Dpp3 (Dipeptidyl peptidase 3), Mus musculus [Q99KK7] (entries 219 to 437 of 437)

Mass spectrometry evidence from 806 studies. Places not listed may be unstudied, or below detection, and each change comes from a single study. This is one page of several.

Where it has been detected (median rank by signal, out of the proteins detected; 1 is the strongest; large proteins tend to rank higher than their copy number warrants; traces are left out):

inhibitory forebrain neurons | no. 1000 of 3800 (1 study)
colon absorptive progenitor cells | no. 680 of 1600 (1 study)
heart infarct border zone | no. 910 of 2900 (1 study)
bone marrow-derived macrophages (Mus musculus with Mycobacterium avium) | no. 780 of 2100 (1 study)
dorsal root ganglion | no. 1500 of 7900 (3 studies, 1200 to 1500)
cortical neurons | no. 1200 of 4900 (9 studies, middle half 1000 to 1500)
kidney | no. 1200 of 5100 (25 studies, middle half 960 to 1400)
primary myoblasts | no. 1200 of 5000 (2 studies, 1100 to 1300)
cortico-hippocampal neurons | no. 1100 of 3800 (1 study)
retina | no. 1100 of 3800 (14 studies, middle half 720 to 1100)
epididymal white adipose tissue | no. 1200 of 4800 (5 studies, 300 to 2000)
right atrium | no. 1300 of 5500 (2 studies, 1200 to 1500)
brain | no. 1300 of 5000 (43 studies, middle half 800 to 1600)
E0771 cells | no. 1400 of 6000 (1 study)
mixed forebrain culture | no. 1000 of 3300 (1 study)
cardiomyocytes | no. 1100 of 3900 (2 studies, 1000 to 1300)
primary neurons | no. 1800 of 9200 (1 study)
cerebral cortex | no. 1300 of 4500 (15 studies, middle half 880 to 1400)
colon enterocytes | no. 720 of 1500 (1 study)
prostate | no. 1000 of 3100 (2 studies, 1000 to 1100)
blastocyst | no. 1200 of 4300 (4 studies, 960 to 1400)
skeletal muscle | no. 1100 of 3300 (15 studies, middle half 850 to 1400)
gastrocnemius muscle | no. 1000 of 3100 (6 studies, 730 to 1400)
nucleus accumbens | no. 1100 of 3500 (2 studies, 1100 to 1200)
8-cell embryo | no. 1200 of 3900 (2 studies, 1100 to 1300)
extensor digitorum longus muscle | no. 1100 of 3400 (2 studies, 600 to 1600)
left atrium | no. 1400 of 5300 (2 studies, 1200 to 1600)
tibialis anterior muscle | no. 860 of 2000 (3 studies, 410 to 970)
RAW264.7 cells | no. 1400 of 5100 (4 studies, 1100 to 1700)
cerebellum | no. 1300 of 4500 (10 studies, middle half 1100 to 1800)
brown adipose tissue | no. 1300 of 4600 (9 studies, middle half 1200 to 1700)
aortic root | no. 980 of 2400 (1 study)
kidney tubules | no. 1500 of 6100 (2 studies, 1400 to 1700)
ascites | no. 760 of 1500 (2 studies, 660 to 860)
cortex | no. 1200 of 3400 (4 studies, 1000 to 1400)
cancer-associated fibroblasts | no. 1500 of 5500 (1 study)
gonadal white adipose tissue | no. 660 of 1000 (1 study)
glomerular endothelial cells | no. 1300 of 4000 (1 study)
spinal cord | no. 1200 of 3300 (5 studies, 900 to 1500)
Pfa1 cells | no. 1300 of 4100 (1 study)
adipose tissue | no. 1700 of 6500 (1 study)
brain endothelial cells | no. 1400 of 4300 (5 studies, 940 to 2200)
hippocampus | no. 1400 of 4300 (42 studies, middle half 1100 to 1700)
immortalized bone marrow-derived macrophages | no. 1400 of 4400 (5 studies, 440 to 1900)
MII oocytes | no. 1500 of 5200 (3 studies, 1300 to 2500)
astrocytes | no. 1700 of 6800 (2 studies, 990 to 2500)
cortical GFP-negative cells | no. 1300 of 3900 (2 studies, 1300 to 1400)
cortical thymic epithelial cells | no. 1200 of 2900 (1 study)
4-cell embryo | no. 1300 of 3600 (2 studies, 1200 to 1400)
rod photoreceptors | no. 700 of 1100 (1 study)
gonadal white adipocytes | no. 1900 of 7600 (1 study)
spinal cord stem cell cultures | no. 1500 of 4900 (1 study)
heart | no. 1400 of 4300 (26 studies, middle half 1100 to 1800)
MIN6 cells | no. 1600 of 5600 (2 studies, 1200 to 2000)
Hepa 1-6 cells | no. 1700 of 6100 (2 studies, 1100 to 2300)
cochlea | no. 780 of 1300 (1 study)
small intestine epithelium | no. 1400 of 4200 (2 studies, 1200 to 1600)
mesangial cells | no. 1300 of 3500 (1 study)
hippocampal neurons | no. 1900 of 7300 (2 studies, 850 to 2900)
ventral tegmental area | no. 1300 of 3200 (1 study)
left ventricle | no. 1500 of 4800 (5 studies, 680 to 2300)
GT1-7 cells | no. 1400 of 3700 (1 study)
lymph node fibroblastic reticular cells | no. 1200 of 2800 (1 study)
cerebrospinal fluid | no. 1000 of 2200 (3 studies, 890 to 1300)
morula | no. 1300 of 3300 (3 studies, 1000 to 1600)
aortic arch | no. 990 of 1900 (2 studies, 950 to 1000)
brainstem | no. 1600 of 5000 (2 studies, 1200 to 2000)
triceps brachii muscle | no. 1000 of 2000 (1 study)
hypothalamus | no. 1800 of 6000 (7 studies, 1100 to 2600)
C2C12 myotubes | no. 1400 of 3700 (4 studies, 800 to 3400)
Pfa1 embryonic fibroblasts | no. 1000 of 1900 (1 study)
right ventricle | no. 1600 of 4900 (3 studies, 1400 to 2100)
2-cell embryo | no. 1100 of 2200 (1 study)
aorta | no. 1500 of 4000 (4 studies, 780 to 2000)
late 2-cell embryo | no. 1700 of 5200 (2 studies, 1400 to 2000)
KP-1 cells | no. 1400 of 3600 (1 study)
kidney cortex | no. 1000 of 1700 (1 study)
mini-oocytes | no. 1900 of 6000 (1 study)
dentate gyrus | no. 1500 of 3800 (2 studies, 1400 to 1700)
frontal cortex | no. 1800 of 5400 (2 studies, 1700 to 1900)
monocytic MDSCs | no. 1100 of 1900 (1 study)
RIL-175 cells | no. 1100 of 1900 (1 study)
olfactory bulb | no. 1500 of 3600 (3 studies, 460 to 1900)
circle of Willis | no. 1600 of 4000 (1 study)
TtT/GF cells | no. 1100 of 2000 (1 study)
1-cell embryo | no. 1300 of 2500 (1 study)
glomerulus | no. 1700 of 4200 (5 studies, 1000 to 2100)
colon epithelium (Mus musculus with Citrobacter rodentium) | no. 2100 of 6300 (1 study)
embryo | no. 1900 of 5400 (2 studies, 530 to 3300)
kidney (Mus musculus with Mouse kidney parvovirus) | no. 1200 of 2100 (1 study)
Neuro-2a cells | no. 2200 of 6900 (3 studies, 1700 to 3400)
late 1-cell embryo | no. 1900 of 5200 (2 studies, 1500 to 2300)
forebrain excitatory neurons | no. 1800 of 4700 (1 study)
intestinal epithelial cells | no. 2300 of 7300 (1 study)
J774A.1 cells | no. 2100 of 5900 (1 study)
urine | no. 1200 of 2000 (1 study)
Y1 cells | no. 1600 of 3400 (1 study)
cecal contents (microbial community with Mus musculus) | no. 1200 of 1800 (1 study)
type II pneumocytes | no. 1100 of 1600 (1 study)
oocytes and preimplantation embryos | no. 1400 of 2600 (1 study)
oocytes | no. 1700 of 3700 (3 studies, 1400 to 1700)
hippocampal slice culture | no. 1200 of 1800 (1 study)
full-grown oocytes | no. 1800 of 3800 (2 studies, 1400 to 2200)
primary hepatocytes | no. 2100 of 4900 (2 studies, 1000 to 3300)
ear dermis | no. 1400 of 2000 (1 study)
gastric epithelial cells | no. 2200 of 4400 (1 study)
pancreatic ductal adenocarcinoma xenograft (Homo sapiens with Mus musculus) | no. 1700 of 2800 (1 study)
tendon | no. 1800 of 3000 (2 studies, 1600 to 2100)
hippocampal CA pyramidal cell layer | no. 2100 of 3800 (1 study)
muscle-tendon junction | no. 2100 of 3400 (1 study)
dentate gyrus granule cell layer | no. 2200 of 3700 (1 study)
liver-recruited macrophages | no. 2700 of 4600 (1 study)
intestinal crypts | no. 2500 of 4100 (1 study)
mammary xenograft tumor (Homo sapiens with Mus musculus) | no. 4200 of 8300 (1 study)
hippocampal graft (Homo sapiens with Mus musculus) | no. 5000 of 7600 (1 study)

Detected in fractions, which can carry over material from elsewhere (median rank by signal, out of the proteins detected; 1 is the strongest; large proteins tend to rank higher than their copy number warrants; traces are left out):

embryonic fibroblasts, cytoplasm | no. 110 of 2000 (1 study)
liver, post-nuclear supernatant | no. 250 of 3800 (1 study)
bone marrow-derived macrophages, culture medium | no. 140 of 1200 (1 study)
Renca cells, extracellular vesicles | no. 140 of 840 (1 study)
bone marrow c-Kit+ cells, culture medium | no. 170 of 1000 (1 study)
skeletal muscle, cytosol | no. 200 of 1500 (1 study)
SCLC cells, extracellular vesicles | no. 250 of 2300 (1 study)
MIN6 cells, culture medium | no. 190 of 1100 (1 study)
gastrocnemius muscle, soluble fraction | no. 400 of 4300 (1 study)
primary myoblasts, cytoplasm | no. 390 of 3800 (1 study)
MH-S cells, extracellular vesicles | no. 420 of 4300 (1 study)
mesothelial cells, cytosol | no. 430 of 4200 (1 study)
cytotoxic T cells, culture medium | no. 220 of 1000 (1 study)
hepatocytes, culture medium | no. 260 of 1400 (1 study)
liver, extracellular vesicles | no. 260 of 1400 (1 study)
cortical cultures, culture medium (Mus musculus with Human alphaherpesvirus 1) | no. 360 of 2600 (1 study)
pancreatic cancer cells, culture medium | no. 380 of 2800 (1 study)
pancreas, soluble fraction | no. 470 of 4000 (1 study)
cortical cultures, culture medium | no. 380 of 2500 (1 study)
embryonic stem cells, cytosol | no. 440 of 3300 (1 study)
bone marrow, cytoplasm | no. 660 of 7300 (1 study)
embryonic stem cells, nucleus | no. 510 of 4200 (1 study)
C2C12 cells, cytoplasm | no. 680 of 6900 (1 study)
iKras PDAC cells, OOPS organic phase | no. 440 of 2800 (1 study)
cerebral cortex, synaptoneurosomes | no. 780 of 8600 (1 study)
small intestinal epithelial cells, cytosol | no. 620 of 4900 (1 study)
stem cells, chromatin | no. 580 of 4300 (1 study)
brain endothelial cells, culture medium | no. 410 of 2000 (1 study)
gonadal white adipocytes, culture medium | no. 770 of 6900 (1 study)
astrocytes, culture medium | no. 550 of 3400 (1 study)
9091 pancreatic cancer cells, culture medium | no. 500 of 2700 (1 study)
8661 pancreatic cancer cells, culture medium | no. 550 of 2600 (1 study)
skeletal muscle, soluble fraction | no. 590 of 3100 (1 study)
embryonic fibroblasts, membranes | no. 690 of 3700 (1 study)
bone marrow neutrophils, neutrophil extracellular traps | no. 780 of 4600 (1 study)
cortical neuron neurites, neurites | no. 790 of 4500 (1 study)
brain and spinal cord, myelin | no. 780 of 4400 (1 study)
liver, cytoplasm | no. 990 of 6600 (1 study)
striatum synaptosomes, synaptosomes | no. 630 of 2500 (1 study)
T-cell blasts, exosomes | no. 740 of 3100 (1 study)
T-cell blasts, T-cell immunological synaptosomes | no. 780 of 3300 (1 study)
hepatic stellate cells, cytosol | no. 760 of 3100 (1 study)
retina outer nuclear layer, outer nuclear layer | no. 780 of 3200 (1 study)
brain, synaptic vesicles | no. 780 of 3100 (1 study)
bone marrow neutrophils, neutrophil extracellular traps (Mus musculus with SFTS virus) | no. 920 of 4200 (1 study)
heart left ventricle, soluble fraction | no. 890 of 3800 (1 study)
retina photoreceptor segments, photoreceptor segments | no. 800 of 3000 (1 study)
frontal cortex, synaptosomes | no. 850 of 3000 (1 study)
cerebral cortex, cytosol | no. 1500 of 8200 (1 study)
hippocampus, cytosol | no. 1500 of 7800 (1 study)
hippocampus, synaptosomes | no. 1100 of 4800 (1 study)
lung, nuclear extract | no. 1400 of 7400 (1 study)
cortical neuron soma, soma | no. 1300 of 5800 (1 study)
heart, membranes | no. 1200 of 4900 (1 study)
brain microvessels, microvascular fragments | no. 1700 of 9100 (1 study)
cerebral cortex, synaptosomes | no. 1800 of 6400 (2 studies, 1100 to 2400)
bone marrow, membranes | no. 2300 of 8900 (1 study)

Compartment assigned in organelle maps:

cytosol | E14TG2a cells
cytoplasm | liver

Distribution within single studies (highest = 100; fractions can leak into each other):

liver 100, brain 54, kidney 50
thymus 100, spleen 92, lung 43, kidney 10
BV-2 cells 100, cultured microglia 78, microglia 31
bone marrow 100, spleen 88, liver 86, large intestine 75, down to small intestine 43
paw skin 100, sciatic nerve 41, dorsal spinal cord 28, dorsal root ganglion 24
fractions of neural stem cells: cytosol 100, whole 47, nucleus 6
fractions of 4T1 cells: large extracellular vesicles 100, 2800 g pellet 80, motile vesicles 76, blebbisomes 59, down to small extracellular vesicles 45

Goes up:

conditioned medium of lethally irradiated mouse 3T3-J2 fibroblast feeder cells; low-quality vs standard-quality feeder layer, medium at 6 h: 1.6x (n=3)
conditioned medium of lethally irradiated mouse 3T3-J2 fibroblast feeder cells; low-quality vs standard-quality feeder layer, medium at 16 h: 1.6x (n=3)
secreted proteins in concentrated culture supernatant of mouse 9091 pancreatic cancer cells; trametinib plus nintedanib (3 days) vs untreated: 1.7x (n=3)
secreted proteins in concentrated culture supernatant of mouse 9091 pancreatic cancer cells; trametinib plus nintedanib (7 days) vs untreated: 1.6x (n=3)
mouse embryonic fibroblasts and early iPSC colonies during reprogramming with Yamanaka factors; day 3 vs day 0 of reprogramming, wild-type: 2.1x (n=3)
mouse embryonic fibroblasts and early iPSC colonies during reprogramming with Yamanaka factors; day 3 vs day 0 of reprogramming, CYLD-deficient: 1.7x (n=3)
mouse kidney medullary (KM) cells; ethanol vs untreated, in wild-type cells: 2.8x (n=3)
mouse kidney medullary (KM) cells; ethanol vs untreated, in Bbs4 knockout cells: 2.2x (n=3)
SILAC heavy-labelled mouse MIN6 insulinoma cells; lean-mouse adipocyte EVs (ultracentrifugation) vs vehicle: 1.5x (n=4)
SILAC heavy-labelled mouse MIN6 insulinoma cells; obese-mouse adipocyte EVs (ultracentrifugation) vs vehicle: 1.5x (n=4)
oocyte-like cells (mini-oocytes) induced in culture from mouse embryonic stem cells vs fully grown oocytes collected from ovaries of mice; 4F mini-oocytes (day 21) vs in vivo fully grown oocytes: 1.6x (n=3)
oocyte-like cells (mini-oocytes) induced in culture from mouse embryonic stem cells vs fully grown oocytes collected from ovaries of mice; 8F mini-oocytes (day 21) vs in vivo fully grown oocytes: 2.1x (n=3)

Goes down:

B cells purified from lymph nodes of adult C57BL/6 mice; anti-CD40 + IL-4 (40 h) vs naive: 1.7x (n=3)
B cells purified from lymph nodes of adult C57BL/6 mice; anti-IgM + IL-4 (40 h) vs naive: 1.7x (n=3)
bronchoalveolar lavage fluid of mice; LPS (48 h) vs unchallenged, mannose receptor knockout mice: 1.8x
brown adipose tissue of mice; 12 weeks high-fat diet vs chow diet, in wild type: 1.3x (n=4)
EpCAM+ colonic epithelial cells sorted from distal colon of C57BL/6 mice; wild-type C. rodentium-attached cells (6 dpi) vs uninfected: 1.9x (n=3)
EpCAM+ colonic epithelial cells sorted from distal colon of C57BL/6 mice; CRM12 C. rodentium-attached cells (6 dpi) vs uninfected: 1.9x (n=3)
EpCAM+ colonic epithelial cells sorted from distal colon of C57BL/6 mice; C. rodentium-attached vs non-attached cells, wild-type infection at 6 dpi: 1.4x (n=3)
EpCAM+ colonic epithelial cells sorted from distal colon of C57BL/6 mice; C. rodentium-attached vs non-attached cells, CRM12 infection at 6 dpi: 1.3x (n=3)
mouse embryonic fibroblasts and early iPSC colonies during reprogramming with Yamanaka factors; CYLD-deficient vs wild-type, day 3 of reprogramming: 2.6x (n=3)
mouse embryonic fibroblasts and early iPSC colonies during reprogramming with Yamanaka factors; CYLD-deficient vs wild-type, day 4 of reprogramming: 3.2x (n=3)
mouse E14Tg2a embryonic stem cells; 2iL to serum/LIF for 1 day vs 2iL: 1.6x (n=3)
intestinal epithelial cells isolated from the colon of mice; wild-type Citrobacter rodentium infection vs uninfected: 1.3x (n=2)
mouse embryonic fibroblast (MEF) cells; osmotic stress (sucrose 450 mosm/L, 24 h) vs control medium, both mock transfected: 1.6x (n=5)
mouse NIH-3T3 fibroblasts; valinomycin vs vehicle: 2.1x (n=3)
mouse NIH-3T3 fibroblasts; valinomycin with oleic acid vs valinomycin alone: quantified only in Valinomycin (n=3)
oocytes isolated from mouse ovaries; postnatal day 5 vs day 2: 1.8x (n=6)

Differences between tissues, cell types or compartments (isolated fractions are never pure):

extracellular vesicles from mouse 4T1 breast cancer cells; MoVes vs small EVs: 1.9x higher (n=3)
Mus musculus; brain capillary fraction vs whole brain lysate: 4x lower (n=4)
Mus musculus; isolated brain endothelial cells vs full brain tissue: 2.3x lower (n=4)
fractions of E14 mouse embryonic stem cells; nuclear extract vs cytosolic fraction: 4.1x lower (n=2)
Mus musculus; liver vs brain: 1.8x higher (n=2)
Mus musculus; liver vs brain: 1.7x higher (n=2)
Mus musculus; lung vs kidney: 3.7x higher (n=3)
Mus musculus nuclear extract; lung vs liver, ZT7: 4.5x higher (n=3)
mouse neural stem cells; nucleus vs whole cell input: 8.5x lower (n=4)
mouse neural stem cells; nucleus vs cytosol: 18x lower (n=4)